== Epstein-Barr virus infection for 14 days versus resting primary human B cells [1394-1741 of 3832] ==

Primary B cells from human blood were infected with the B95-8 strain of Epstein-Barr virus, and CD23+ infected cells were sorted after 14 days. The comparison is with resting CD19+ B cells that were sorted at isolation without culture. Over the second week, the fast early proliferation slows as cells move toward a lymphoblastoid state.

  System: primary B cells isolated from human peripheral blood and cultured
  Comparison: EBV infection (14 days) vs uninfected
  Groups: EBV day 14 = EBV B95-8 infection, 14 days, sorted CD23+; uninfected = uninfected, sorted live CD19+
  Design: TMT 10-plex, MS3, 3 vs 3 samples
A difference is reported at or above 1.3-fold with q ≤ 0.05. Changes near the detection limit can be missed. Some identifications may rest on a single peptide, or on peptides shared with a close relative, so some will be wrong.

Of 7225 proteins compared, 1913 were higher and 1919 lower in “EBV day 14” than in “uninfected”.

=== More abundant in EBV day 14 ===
symbol	protein name	organism	factor	replicates agreeing	q
HMGCR	3-hydroxy-3-methylglutaryl-coenzyme A reductase	Homo sapiens	2.4-fold	3/3	0.01
TMEM131L	Transmembrane protein 131-like	Homo sapiens	2.4-fold	3/3	0.0004
ETHE1	Persulfide dioxygenase ETHE1, mitochondrial	Homo sapiens	2.4-fold	3/3	0.01
ZNF608	Zinc finger protein 608	Homo sapiens	2.4-fold	3/3	0.005
KPNA3	Importin subunit alpha-4	Homo sapiens	2.4-fold	2/2	0.04
NSUN6	tRNA (cytosine(72)-C(5))-methyltransferase NSUN6	Homo sapiens	2.4-fold	3/3	0.003
DEGS1	Sphingolipid delta(4)-desaturase DES1	Homo sapiens	2.4-fold	2/2	0.02
LIMA1	LIM domain and actin-binding protein 1	Homo sapiens	2.4-fold	3/3	0.002
PABPC4	Polyadenylate-binding protein 4	Homo sapiens	2.4-fold	3/3	0.0004
RAB13	Ras-related protein Rab-13	Homo sapiens	2.4-fold	3/3	0.003
SLCO4A1	Solute carrier organic anion transporter family member 4A1	Homo sapiens	2.4-fold	3/3	0.01
TBCD	Tubulin-specific chaperone D	Homo sapiens	2.4-fold	3/3	0.001
QSER1	Glutamine and serine-rich protein 1	Homo sapiens	2.4-fold	2/2	0.03
TYW3	tRNA wybutosine-synthesizing protein 3 homolog	Homo sapiens	2.4-fold	2/2	0.02
MFSD6	Major facilitator superfamily domain-containing protein 6	Homo sapiens	2.4-fold	3/3	0.004
IFT88	Intraflagellar transport protein 88 homolog	Homo sapiens	2.4-fold	2/2	0.02
TOPBP1	DNA topoisomerase 2-binding protein 1	Homo sapiens	2.4-fold	3/3	0.001
PDIA4	Protein disulfide-isomerase A4	Homo sapiens	2.4-fold	3/3	0.002
IPO4	Importin-4	Homo sapiens	2.4-fold	3/3	0.001
LIG1	DNA ligase 1	Homo sapiens	2.4-fold	3/3	0.0004
SLC25A13	Electrogenic aspartate/glutamate antiporter SLC25A13, mitochondrial	Homo sapiens	2.4-fold	3/3	0.0009
VEZT	Vezatin	Homo sapiens	2.4-fold	3/3	0.005
PDXDC1	Pyridoxal-dependent decarboxylase domain-containing protein 1	Homo sapiens	2.4-fold	3/3	0.0005
RABEPK	Rab9 effector protein with kelch motifs	Homo sapiens	2.4-fold	3/3	0.003
SCIN	Scinderin	Homo sapiens	2.4-fold	2/2	0.05
ZNRD2	Protein ZNRD2	Homo sapiens	2.4-fold	3/3	0.003
AMMECR1	Nuclear protein AMMECR1	Homo sapiens	2.4-fold	3/3	0.008
DNAJC15	DnaJ homolog subfamily C member 15	Homo sapiens	2.4-fold	3/3	0.02
MVK	Mevalonate kinase	Homo sapiens	2.3-fold	3/3	0.002
FDXR	NADPH:adrenodoxin oxidoreductase, mitochondrial	Homo sapiens	2.3-fold	3/3	0.004
GALNT10	Polypeptide N-acetylgalactosaminyltransferase 10	Homo sapiens	2.3-fold	2/2	0.02
ERN1	Serine/threonine-protein kinase/endoribonuclease IRE1	Homo sapiens	2.3-fold	3/3	0.01
ACBD5	Acyl-CoA-binding domain-containing protein 5	Homo sapiens	2.3-fold	3/3	0.003
TOX	Thymocyte selection-associated high mobility group box protein TOX	Homo sapiens	2.3-fold	2/2	0.05
SDF2L1	Stromal cell-derived factor 2-like protein 1	Homo sapiens	2.3-fold	3/3	0.004
CHDH	Choline dehydrogenase, mitochondrial	Homo sapiens	2.3-fold	2/2	0.04
ITPK1	Inositol-tetrakisphosphate 1-kinase	Homo sapiens	2.3-fold	2/2	0.04
TCAF2	TRPM8 channel-associated factor 2	Homo sapiens	2.3-fold	3/3	0.001
PTRH2	Peptidyl-tRNA hydrolase 2, mitochondrial	Homo sapiens	2.3-fold	3/3	0.01
ZNF226	Zinc finger protein 226	Homo sapiens	2.3-fold	2/2	0.02
CD48	CD48 antigen	Homo sapiens	2.3-fold	3/3	0.002
TTC31	Tetratricopeptide repeat protein 31	Homo sapiens	2.3-fold	2/2	0.04
LPCAT4	Lysophospholipid acyltransferase LPCAT4	Homo sapiens	2.3-fold	3/3	0.003
SRA1	Steroid receptor RNA activator 1	Homo sapiens	2.3-fold	3/3	0.001
KCNQ5	Potassium voltage-gated channel subfamily KQT member 5	Homo sapiens	2.3-fold	2/2	0.02
ECD	Protein ecdysoneless homolog	Homo sapiens	2.3-fold	3/3	0.006
HLTF	Helicase-like transcription factor	Homo sapiens	2.3-fold	3/3	0.001
UBALD2	UBA-like domain-containing protein 2	Homo sapiens	2.3-fold	3/3	0.004
DUSP10	Dual specificity protein phosphatase 10	Homo sapiens	2.3-fold	2/2	0.03
EMC4	ER membrane protein complex subunit 4	Homo sapiens	2.3-fold	3/3	0.006
ANKRD17	Ankyrin repeat domain-containing protein 17	Homo sapiens	2.3-fold	3/3	0.001
RNASET2	Ribonuclease T2	Homo sapiens	2.3-fold	3/3	0.003
NARF	Nuclear prelamin A recognition factor	Homo sapiens	2.3-fold	3/3	0.004
TNFAIP3	Tumor necrosis factor alpha-induced protein 3	Homo sapiens	2.3-fold	3/3	0.0003
BORA	Protein aurora borealis	Homo sapiens	2.3-fold	2/2	0.03
FHOD1	FH1/FH2 domain-containing protein 1	Homo sapiens	2.3-fold	3/3	0.0006
FAM136A	Protein FAM136A	Homo sapiens	2.3-fold	3/3	0.0005
NPC2	NPC intracellular cholesterol transporter 2	Homo sapiens	2.3-fold	3/3	0.008
PDE3B	cGMP-inhibited 3',5'-cyclic phosphodiesterase 3B	Homo sapiens	2.3-fold	3/3	0.003
RAD18	E3 ubiquitin-protein ligase RAD18	Homo sapiens	2.3-fold	3/3	0.002
ILVBL	2-hydroxyacyl-CoA lyase 2	Homo sapiens	2.3-fold	3/3	0.001
UBE2G1	Ubiquitin-conjugating enzyme E2 G1	Homo sapiens	2.3-fold	3/3	0.0009
EMC3	ER membrane protein complex subunit 3	Homo sapiens	2.3-fold	3/3	0.001
TBL2	Transducin beta-like protein 2	Homo sapiens	2.3-fold	3/3	0.0008
LTV1	Protein LTV1 homolog	Homo sapiens	2.3-fold	3/3	0.002
TMCO1	Calcium load-activated calcium channel	Homo sapiens	2.3-fold	3/3	0.001
UQCC5	Ubiquinol-cytochrome c reductase complex assembly factor 5	Homo sapiens	2.3-fold	2/2	0.02
SAMTOR	S-adenosylmethionine sensor upstream of mTORC1	Homo sapiens	2.3-fold	2/2	0.02
FUCA1	Tissue alpha-L-fucosidase	Homo sapiens	2.3-fold	3/3	0.001
GCSAM	Germinal center-associated signaling and motility protein	Homo sapiens	2.3-fold	2/2	0.02
SEMA4D	Semaphorin-4D	Homo sapiens	2.3-fold	3/3	0.002
TTI2	TELO2-interacting protein 2	Homo sapiens	2.3-fold	3/3	0.002
YBX3	Y-box-binding protein 3	Homo sapiens	2.3-fold	3/3	0.006
BOLA3	BolA-like protein 3	Homo sapiens	2.3-fold	3/3	0.002
CTSC	Dipeptidyl peptidase 1	Homo sapiens	2.3-fold	2/2	0.009
SYNJ2	Synaptojanin-2	Homo sapiens	2.3-fold	3/3	0.004
ENG	Endoglin	Homo sapiens	2.2-fold	3/3	0.02
TUBB6	Tubulin beta-6 chain	Homo sapiens	2.2-fold	3/3	0.0003
ATF6	Cyclic AMP-dependent transcription factor ATF-6 alpha	Homo sapiens	2.2-fold	3/3	0.03
KIAA0319L	Dyslexia-associated protein KIAA0319-like protein	Homo sapiens	2.2-fold	3/3	0.005
APOBR	Apolipoprotein B receptor	Homo sapiens	2.2-fold	3/3	0.002
PRELID1	PRELI domain-containing protein 1, mitochondrial	Homo sapiens	2.2-fold	3/3	0.02
MMS22L	Protein MMS22-like	Homo sapiens	2.2-fold	3/3	0.008
EIF5B	Eukaryotic translation initiation factor 5B	Homo sapiens	2.2-fold	3/3	0.0003
OPTN	Optineurin	Homo sapiens	2.2-fold	3/3	0.0008
PRMT7	Protein arginine N-methyltransferase 7	Homo sapiens	2.2-fold	2/2	0.04
LARP4B	La-related protein 4B	Homo sapiens	2.2-fold	3/3	0.0007
ZNF827	Zinc finger protein 827	Homo sapiens	2.2-fold	3/3	0.01
RASSF6	Ras association domain-containing protein 6	Homo sapiens	2.2-fold	2/2	0.04
NENF	Neudesin	Homo sapiens	2.2-fold	3/3	0.01
MMGT1	ER membrane protein complex subunit 5	Homo sapiens	2.2-fold	2/2	0.02
CLPX	ATP-dependent clpX-like chaperone, mitochondrial	Homo sapiens	2.2-fold	3/3	0.0006
FDPS	Farnesyl pyrophosphate synthase	Homo sapiens	2.2-fold	3/3	0.002
ANKZF1	tRNA endonuclease ANKZF1	Homo sapiens	2.2-fold	3/3	0.006
PTDSS2	Phosphatidylserine synthase 2	Homo sapiens	2.2-fold	3/3	0.02
PKM	Pyruvate kinase PKM	Homo sapiens	2.2-fold	3/3	0.0003
GBP3	Guanylate-binding protein 3	Homo sapiens	2.2-fold	3/3	0.001
NEU1	Sialidase-1	Homo sapiens	2.2-fold	2/2	0.03
TUBB2A	Tubulin beta-2A chain	Homo sapiens	2.2-fold	3/3	0.0003
PODXL	Podocalyxin	Homo sapiens	2.2-fold	2/2	0.03
HERC6	Probable E3 ubiquitin-protein ligase HERC6	Homo sapiens	2.2-fold	2/2	0.02
COX18	Cytochrome c oxidase assembly protein COX18, mitochondrial	Homo sapiens	2.2-fold	3/3	0.005
IER5	Immediate early response gene 5 protein	Homo sapiens	2.2-fold	2/2	0.04
EIF4G1	Eukaryotic translation initiation factor 4 gamma 1	Homo sapiens	2.2-fold	3/3	0.0008
DNAJB4	DnaJ homolog subfamily B member 4	Homo sapiens	2.2-fold	3/3	0.008
BMRF1	DNA polymerase processivity factor BMRF1	Epstein-Barr virus	2.2-fold	3/3	0.02
ARHGAP35	Rho GTPase-activating protein 35	Homo sapiens	2.2-fold	3/3	0.001
ATP1A1	Sodium/potassium-transporting ATPase subunit alpha-1	Homo sapiens	2.2-fold	3/3	0.0009
CAMKK2	Calcium/calmodulin-dependent protein kinase kinase 2	Homo sapiens	2.2-fold	3/3	0.005
NLN	Neurolysin, mitochondrial	Homo sapiens	2.2-fold	3/3	0.002
RXRA	Retinoic acid receptor RXR-alpha	Homo sapiens	2.2-fold	3/3	0.03
P3H1	Prolyl 3-hydroxylase 1	Homo sapiens	2.2-fold	3/3	0.006
FTSJ1	tRNA (cytidine(32)/guanosine(34)-2'-O)-methyltransferase	Homo sapiens	2.2-fold	3/3	0.002
GTSF1	Gametocyte-specific factor 1	Homo sapiens	2.2-fold	2/2	0.02
LGALS1	Galectin-1	Homo sapiens	2.2-fold	3/3	0.004
PFKP	ATP-dependent 6-phosphofructokinase, platelet type	Homo sapiens	2.2-fold	3/3	0.0004
RGS10	Regulator of G-protein signaling 10	Homo sapiens	2.2-fold	3/3	0.003
SNX25	Sorting nexin-25	Homo sapiens	2.2-fold	3/3	0.02
LDHB	L-lactate dehydrogenase B chain	Homo sapiens	2.2-fold	3/3	0.0004
RB1	Retinoblastoma-associated protein	Homo sapiens	2.2-fold	3/3	0.0007
TOMM5	Mitochondrial import receptor subunit TOM5 homolog	Homo sapiens	2.2-fold	3/3	0.002
FAM98A	Protein FAM98A	Homo sapiens	2.2-fold	3/3	0.0006
NME2	Nucleoside diphosphate kinase B	Homo sapiens	2.2-fold	3/3	0.0004
ERP44	Endoplasmic reticulum resident protein 44	Homo sapiens	2.2-fold	3/3	0.006
NRDC	Nardilysin	Homo sapiens	2.2-fold	3/3	0.0009
PEX12	Peroxisome assembly protein 12	Homo sapiens	2.2-fold	2/2	0.05
NAMPT	Nicotinamide phosphoribosyltransferase	Homo sapiens	2.2-fold	3/3	0.0009
ACOX1	Peroxisomal acyl-coenzyme A oxidase 1	Homo sapiens	2.2-fold	3/3	0.001
NAGA	Alpha-N-acetylgalactosaminidase	Homo sapiens	2.2-fold	3/3	0.007
ALDOC	Fructose-bisphosphate aldolase C	Homo sapiens	2.2-fold	3/3	0.001
STOM	Stomatin	Homo sapiens	2.2-fold	3/3	0.03
TRIM5	Tripartite motif-containing protein 5	Homo sapiens	2.1-fold	3/3	0.0007
LUZP1	Leucine zipper protein 1	Homo sapiens	2.1-fold	3/3	0.0006
MTERF3	Transcription termination factor 3, mitochondrial	Homo sapiens	2.1-fold	3/3	0.005
WASF1	Actin-binding protein WASF1	Homo sapiens	2.1-fold	3/3	0.006
DCTD	Deoxycytidylate deaminase	Homo sapiens	2.1-fold	3/3	0.01
ALCAM	CD166 antigen	Homo sapiens	2.1-fold	3/3	0.002
PGM3	Phosphoacetylglucosamine mutase	Homo sapiens	2.1-fold	3/3	0.002
CTNNB1	Catenin beta-1	Homo sapiens	2.1-fold	2/2	0.03
NOTCH1	Neurogenic locus notch homolog protein 1	Homo sapiens	2.1-fold	3/3	0.004
PANK3	Pantothenate kinase 3	Homo sapiens	2.1-fold	3/3	0.009
CTH	Cystathionine gamma-lyase	Homo sapiens	2.1-fold	3/3	0.004
HSPA5	Endoplasmic reticulum chaperone BiP	Homo sapiens	2.1-fold	3/3	0.0006
STK33	Serine/threonine-protein kinase 33	Homo sapiens	2.1-fold	3/3	0.003
MRPS17	Small ribosomal subunit protein uS17m	Homo sapiens	2.1-fold	3/3	0.003
TIGAR	Fructose-2,6-bisphosphatase TIGAR	Homo sapiens	2.1-fold	3/3	0.002
CCDC51	Mitochondrial potassium channel	Homo sapiens	2.1-fold	3/3	0.004
TMX2	Thioredoxin-related transmembrane protein 2	Homo sapiens	2.1-fold	3/3	0.004
LIAS	Lipoyl synthase, mitochondrial	Homo sapiens	2.1-fold	3/3	0.01
AK6	Adenylate kinase isoenzyme 6	Homo sapiens	2.1-fold	3/3	0.02
CDK2	Cyclin-dependent kinase 2	Homo sapiens	2.1-fold	3/3	0.005
NMRAL1	NmrA-like family domain-containing protein 1	Homo sapiens	2.1-fold	3/3	0.005
CARNMT1	Carnosine N-methyltransferase	Homo sapiens	2.1-fold	3/3	0.005
RPUSD1	RNA pseudouridylate synthase domain-containing protein 1	Homo sapiens	2.1-fold	3/3	0.02
TSTD2	Thiosulfate sulfurtransferase/rhodanese-like domain-containing protein 2	Homo sapiens	2.1-fold	3/3	0.02
GALNT6	Polypeptide N-acetylgalactosaminyltransferase 6	Homo sapiens	2.1-fold	3/3	0.01
MGAT2	Alpha-1,6-mannosyl-glycoprotein 2-beta-N-acetylglucosaminyltransferase	Homo sapiens	2.1-fold	3/3	0.01
SRM	Spermidine synthase	Homo sapiens	2.1-fold	3/3	0.007
POLRMT	DNA-directed RNA polymerase, mitochondrial	Homo sapiens	2.1-fold	3/3	0.003
USP1	Ubiquitin carboxyl-terminal hydrolase 1	Homo sapiens	2.1-fold	3/3	0.02
HMGN5	High mobility group nucleosome-binding domain-containing protein 5	Homo sapiens	2.1-fold	3/3	0.0004
ZNF444	Zinc finger protein 444	Homo sapiens	2.1-fold	2/2	0.04
ATXN7L3B	Ataxin-7-like protein 3B	Homo sapiens	2.1-fold	3/3	0.005
MFN1	Mitofusin-1	Homo sapiens	2.1-fold	3/3	0.0009
TMEM263	Transmembrane protein 263	Homo sapiens	2.1-fold	3/3	0.009
SPTLC1	Serine palmitoyltransferase 1	Homo sapiens	2.1-fold	3/3	0.001
LMO4	LIM domain transcription factor LMO4	Homo sapiens	2.1-fold	2/2	0.04
TMEM165	Putative divalent cation/proton antiporter TMEM165	Homo sapiens	2.1-fold	3/3	0.01
ATRAID	All-trans retinoic acid-induced differentiation factor	Homo sapiens	2.1-fold	3/3	0.007
LONP2	Lon protease homolog 2, peroxisomal	Homo sapiens	2.1-fold	2/2	0.01
PHYH	Phytanoyl-CoA dioxygenase, peroxisomal	Homo sapiens	2.1-fold	2/2	0.04
CHST12	Carbohydrate sulfotransferase 12	Homo sapiens	2.1-fold	3/3	0.03
CAPRIN1	Caprin-1	Homo sapiens	2.1-fold	3/3	0.002
SRPRB	Signal recognition particle receptor subunit beta	Homo sapiens	2.1-fold	3/3	0.001

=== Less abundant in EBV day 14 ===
gene name	description	factor	replicates agreeing	q
CCDC82	Coiled-coil domain-containing protein 82	2.1-fold	3/3	0.003
MAP1S	Microtubule-associated protein 1S	2.1-fold	3/3	0.0005
TSC22D2	TSC22 domain family protein 2	2.1-fold	2/2	0.02
UHRF2	E3 ubiquitin-protein ligase UHRF2	2.1-fold	3/3	0.0007
SBF1	Myotubularin-related protein 5	2.1-fold	3/3	0.002
GRAMD4	GRAM domain-containing protein 4	2.1-fold	3/3	0.006
PDCD4	Programmed cell death protein 4	2.1-fold	3/3	0.0008
AGMAT	Guanidino acid hydrolase, mitochondrial	2.1-fold	3/3	0.003
ZNF800	Zinc finger protein 800	2.1-fold	3/3	0.0005
VPS4B	Vacuolar protein sorting-associated protein 4B	2.1-fold	3/3	0.0004
HAGH	Hydroxyacylglutathione hydrolase, mitochondrial	2.1-fold	3/3	0.006
RABEP2	Rab GTPase-binding effector protein 2	2.1-fold	3/3	0.002
CNST	Consortin	2.1-fold	3/3	0.001
SLC44A2	Choline transporter-like protein 2	2.1-fold	3/3	0.005
SDHA	Succinate dehydrogenase [ubiquinone] flavoprotein subunit, mitochondrial	2.1-fold	3/3	0.003
PGGHG	Protein-glucosylgalactosylhydroxylysine glucosidase	2.1-fold	2/2	0.02
IRAK4	Interleukin-1 receptor-associated kinase 4	2.1-fold	3/3	0.001
PRXL2B	Prostamide/prostaglandin F synthase	2.1-fold	3/3	0.006
MLYCD	Malonyl-CoA decarboxylase, mitochondrial	2.1-fold	3/3	0.001
GMEB1	Glucocorticoid modulatory element-binding protein 1	2.1-fold	3/3	0.002
PAFAH1B2	Platelet-activating factor acetylhydrolase IB subunit alpha2	2.1-fold	2/2	0.02
CD79B	B-cell antigen receptor complex-associated protein beta chain	2.1-fold	3/3	0.007
ZNF143	Zinc finger protein 143	2.1-fold	3/3	0.0008
DNAJB2	DnaJ homolog subfamily B member 2	2.1-fold	3/3	0.005
OSBPL2	Oxysterol-binding protein-related protein 2	2.1-fold	3/3	0.003
PRPF39	Pre-mRNA-processing factor 39	2.1-fold	3/3	0.003
SOD1	Superoxide dismutase [Cu-Zn]	2.1-fold	3/3	0.0005
IST1	IST1 homolog	2.1-fold	3/3	0.0007
WIPF1	WAS/WASL-interacting protein family member 1	2.1-fold	3/3	0.0007
NADK2	NAD kinase 2, mitochondrial	2.1-fold	3/3	0.001
NIPSNAP1	Protein NipSnap homolog 1	2.1-fold	3/3	0.002
LAMP1	Lysosome-associated membrane glycoprotein 1	2.1-fold	3/3	0.01
COQ7	NADPH-dependent 3-demethoxyubiquinone 3-hydroxylase, mitochondrial	2.1-fold	3/3	0.01
ABHD10	Palmitoyl-protein thioesterase ABHD10, mitochondrial	2-fold	3/3	0.01
SMARCC2	SWI/SNF complex subunit SMARCC2	2-fold	3/3	0.0005
S100A11	Protein S100-A11	2-fold	3/3	0.02
VIM	Vimentin	2-fold	3/3	0.009
SMC6	Structural maintenance of chromosomes protein 6	2-fold	3/3	0.0004
ZFP36L1	mRNA decay activator protein ZFP36L1	2-fold	3/3	0.002
OARD1	ADP-ribose glycohydrolase OARD1	2-fold	3/3	0.0008
KDM2A	Lysine-specific demethylase 2A	2-fold	3/3	0.008
CCNT2	Cyclin-T2	2-fold	2/2	0.03
SLC25A11	Mitochondrial 2-oxoglutarate/malate carrier protein	2-fold	3/3	0.001
ARPC3	Actin-related protein 2/3 complex subunit 3	2-fold	3/3	0.0005
APBB1IP	Amyloid beta A4 precursor protein-binding family B member 1-interacting protein	2-fold	3/3	0.0006
TSN	Translin	2-fold	3/3	0.001
THAP12	52 kDa repressor of the inhibitor of the protein kinase	2-fold	3/3	0.001
DOCK8	Dedicator of cytokinesis protein 8	2-fold	3/3	0.0008
TMEM106A	Transmembrane protein 106A	2-fold	3/3	0.01
ZNF48	Zinc finger protein 48	2-fold	3/3	0.002
ANKRD44	Serine/threonine-protein phosphatase 6 regulatory ankyrin repeat subunit B	2-fold	3/3	0.0006
PPP1R12A	Protein phosphatase 1 regulatory subunit 12A	2-fold	3/3	0.0004
NCOR1	Nuclear receptor corepressor 1	2-fold	3/3	0.0009
ARHGEF1	Rho guanine nucleotide exchange factor 1	2-fold	3/3	0.0004
NSMCE3	Non-structural maintenance of chromosomes element 3 homolog	2-fold	3/3	0.0006
MPG	DNA-3-methyladenine glycosylase	2-fold	3/3	0.0008
SUCLG2	Succinate--CoA ligase [GDP-forming] subunit beta, mitochondrial	2-fold	3/3	0.0006
UBTF	Nucleolar transcription factor 1	2-fold	3/3	0.0004
AMDHD2	N-acetylglucosamine-6-phosphate deacetylase	2-fold	3/3	0.01
ZNF316	Zinc finger protein 316	2-fold	3/3	0.001
PTER	N-acetyltaurine hydrolase	2-fold	3/3	0.002
PRR12	Proline-rich protein 12	2-fold	3/3	0.0009
NUCKS1	Nuclear ubiquitous casein and cyclin-dependent kinase substrate 1	2-fold	3/3	0.002
TFAM	Transcription factor A, mitochondrial	2-fold	3/3	0.001
CAMK2G	Calcium/calmodulin-dependent protein kinase type II subunit gamma	2-fold	3/3	0.0009
ARFIP1	Arfaptin-1	2-fold	3/3	0.002
CCS	Copper chaperone for superoxide dismutase	2-fold	3/3	0.008
H2AC7	Histone H2A type 1-D	2-fold	3/3	0.04
NUMA1	Nuclear mitotic apparatus protein 1	2-fold	3/3	0.0005
TAF1	Transcription initiation factor TFIID subunit 1	2-fold	3/3	0.001
SZT2	KICSTOR complex protein SZT2	2-fold	3/3	0.004
EVL	Ena/VASP-like protein	2-fold	3/3	0.001
IARS2	Isoleucine--tRNA ligase, mitochondrial	2-fold	3/3	0.0006
MSN	Moesin	2-fold	3/3	0.0005
GGA2	ADP-ribosylation factor-binding protein GGA2	2-fold	3/3	0.0007
NRF1	Nuclear respiratory factor 1	2-fold	3/3	0.005
MAF1	Repressor of RNA polymerase III transcription MAF1 homolog	2-fold	3/3	0.003
TBC1D1	TBC1 domain family member 1	2-fold	3/3	0.002
CISD1	CDGSH iron-sulfur domain-containing protein 1	2-fold	3/3	0.03
JUND	Transcription factor JunD	2-fold	2/2	0.05
KMT2A	Histone-lysine N-methyltransferase 2A	2-fold	3/3	0.001
EZR	Ezrin	2-fold	3/3	0.001
ECHS1	Enoyl-CoA hydratase, mitochondrial	2-fold	3/3	0.001
GLTP	Glycolipid transfer protein	2-fold	3/3	0.002
BTD	Biotinidase	2-fold	3/3	0.01
CRTC3	CREB-regulated transcription coactivator 3	2-fold	3/3	0.005
SIRT3	NAD-dependent protein deacetylase sirtuin-3, mitochondrial	2-fold	2/2	0.02
LASP1	LIM and SH3 domain protein 1	2-fold	3/3	0.001
DLST	Dihydrolipoyllysine-residue succinyltransferase component of 2-oxoglutarate dehydrogenase complex, mitochondrial	2-fold	3/3	0.0006
ACD	Adrenocortical dysplasia protein homolog	2-fold	3/3	0.01
TLE5	TLE family member 5	2-fold	2/2	0.02
TAF5	Transcription initiation factor TFIID subunit 5	2-fold	3/3	0.004
MAPK3	Mitogen-activated protein kinase 3	2-fold	3/3	0.003
GPS2	G protein pathway suppressor 2	2-fold	3/3	0.003
RAB1B	Ras-related protein Rab-1B	2-fold	3/3	0.01
CRAT	Carnitine O-acetyltransferase	2-fold	3/3	0.002
SUMO3	Small ubiquitin-related modifier 3	2-fold	3/3	0.004
FBXL3	F-box/LRR-repeat protein 3	2-fold	3/3	0.01
ZNF264	Zinc finger protein 264	2-fold	3/3	0.008
C3	Complement C3	2-fold	3/3	0.01
NAXE	NAD(P)H-hydrate epimerase	2-fold	3/3	0.004
C5orf24	UPF0461 protein C5orf24	2-fold	3/3	0.01
TRAPPC9	Trafficking protein particle complex subunit 9	2-fold	3/3	0.001
ACSS1	Acetyl-coenzyme A synthetase 2-like, mitochondrial	2-fold	3/3	0.004
SP140L	Nuclear body protein SP140-like protein	2-fold	3/3	0.005
LZIC	Protein LZIC	2-fold	3/3	0.004
NEK7	Serine/threonine-protein kinase Nek7	2-fold	3/3	0.001
PGS1	CDP-diacylglycerol--glycerol-3-phosphate 3-phosphatidyltransferase, mitochondrial	2-fold	3/3	0.02
TRAPPC14	Trafficking protein particle complex subunit 14	2-fold	3/3	0.02
ITSN2	Intersectin-2	2-fold	3/3	0.001
CYB5R3	NADH-cytochrome b5 reductase 3	2-fold	2/2	0.02
MTCH1	Mitochondrial carrier homolog 1	2-fold	2/2	0.03
ATRX	Transcriptional regulator ATRX	2-fold	3/3	0.001
USF1	Upstream stimulatory factor 1	2-fold	3/3	0.002
BLOC1S2	Biogenesis of lysosome-related organelles complex 1 subunit 2	2-fold	3/3	0.002
RNF141	RING finger protein 141	2-fold	3/3	0.03
ACAD8	Isobutyryl-CoA dehydrogenase, mitochondrial	2-fold	3/3	0.003
ZNF236	Zinc finger protein 236	2-fold	3/3	0.01
CYP20A1	Cytochrome P450 20A1	2-fold	3/3	0.02
MYL6	Myosin light polypeptide 6	2-fold	3/3	0.001
ATF1	Cyclic AMP-dependent transcription factor ATF-1	2-fold	3/3	0.002
IRAK1	Interleukin-1 receptor-associated kinase 1	1.9-fold	3/3	0.02
LIPE	Hormone-sensitive lipase	1.9-fold	3/3	0.002
NUDT14	Uridine diphosphate glucose pyrophosphatase NUDT14	1.9-fold	2/2	0.04
SCAF1	Splicing factor, arginine/serine-rich 19	1.9-fold	3/3	0.0007
CHCHD6	MICOS complex subunit MIC25	1.9-fold	3/3	0.005
TDRKH	Tudor and KH domain-containing protein	1.9-fold	3/3	0.007
TCIRG1	V-type proton ATPase 116 kDa subunit a 3	1.9-fold	3/3	0.02
ICOSLG	ICOS ligand	1.9-fold	3/3	0.01
BRI3	Membrane protein BRI3	1.9-fold	3/3	0.03
FCSK	L-fucose kinase	1.9-fold	3/3	0.05
VAV2	Guanine nucleotide exchange factor VAV2	1.9-fold	3/3	0.001
LEMD2	LEM domain-containing protein 2	1.9-fold	3/3	0.006
CCDC71	Coiled-coil domain-containing protein 71	1.9-fold	3/3	0.02
ABLIM1	Actin-binding LIM protein 1	1.9-fold	3/3	0.002
FLYWCH2	FLYWCH family member 2	1.9-fold	3/3	0.004
ITSN1	Intersectin-1	1.9-fold	3/3	0.005
COX7A2	Cytochrome c oxidase subunit 7A2, mitochondrial	1.9-fold	3/3	0.02
SP1	Transcription factor Sp1	1.9-fold	3/3	0.001
BORCS7	BLOC-1-related complex subunit 7	1.9-fold	3/3	0.009
DAPP1	Dual adapter for phosphotyrosine and 3-phosphotyrosine and 3-phosphoinositide	1.9-fold	3/3	0.004
EP400	E1A-binding protein p400	1.9-fold	3/3	0.0006
STK38	Serine/threonine-protein kinase 38	1.9-fold	3/3	0.002
MYH11	Myosin-11	1.9-fold	3/3	0.0008
RIPK1	Receptor-interacting serine/threonine-protein kinase 1	1.9-fold	3/3	0.004
PPP1R18	Phostensin	1.9-fold	3/3	0.0007
CD53	Leukocyte surface antigen CD53	1.9-fold	2/2	0.02
RAB14	Ras-related protein Rab-14	1.9-fold	3/3	0.001
MDH1	Malate dehydrogenase, cytoplasmic	1.9-fold	3/3	0.0006
PHC2	Polyhomeotic-like protein 2	1.9-fold	3/3	0.002
SEPTIN1	Septin-1	1.9-fold	3/3	0.0006
ALDH16A1	Aldehyde dehydrogenase family 16 member A1	1.9-fold	3/3	0.001
DTD1	D-aminoacyl-tRNA deacylase 1	1.9-fold	3/3	0.003
PITHD1	PITH domain-containing protein 1	1.9-fold	3/3	0.004
DLGAP4	Disks large-associated protein 4	1.9-fold	3/3	0.001
CARD8	Caspase recruitment domain-containing protein 8	1.9-fold	3/3	0.004
STAG2	Cohesin subunit SA-2	1.9-fold	3/3	0.001
MXRA7	Matrix-remodeling-associated protein 7	1.9-fold	2/2	0.05
IMPA1	Inositol monophosphatase 1	1.9-fold	3/3	0.0007
ZNF592	Zinc finger protein 592	1.9-fold	3/3	0.003
KIF21B	Kinesin-like protein KIF21B	1.9-fold	3/3	0.005
DMXL1	DmX-like protein 1	1.9-fold	3/3	0.0006
KANSL1	KAT8 regulatory NSL complex subunit 1	1.9-fold	3/3	0.005
CABIN1	Calcineurin-binding protein cabin-1	1.9-fold	3/3	0.001
AKR1B15	Aldo-keto reductase family 1 member B15	1.9-fold	2/2	0.03
ING5	Inhibitor of growth protein 5	1.9-fold	3/3	0.003
TMOD2	Tropomodulin-2	1.9-fold	3/3	0.001
METTL21A	Protein N-lysine methyltransferase METTL21A	1.9-fold	3/3	0.005
PRPF38B	Pre-mRNA-splicing factor 38B	1.9-fold	3/3	0.007
CCDC93	Coiled-coil domain-containing protein 93	1.9-fold	3/3	0.0008
ACSF2	Medium-chain acyl-CoA ligase ACSF2, mitochondrial	1.9-fold	3/3	0.002
LBR	Delta(14)-sterol reductase LBR	1.9-fold	3/3	0.0008
ZNF317	Zinc finger protein 317	1.9-fold	2/2	0.03
SETD1A	Histone-lysine N-methyltransferase SETD1A	1.9-fold	3/3	0.001